Title: NAE 20:2

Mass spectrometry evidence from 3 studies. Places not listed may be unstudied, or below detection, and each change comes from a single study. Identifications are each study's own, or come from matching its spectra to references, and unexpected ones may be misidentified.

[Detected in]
  blood serum (Mus musculus)	1 study
  lung (Mus musculus)	1 study
  liver (Mus musculus)	1 study
  brain (Mus musculus)	1 study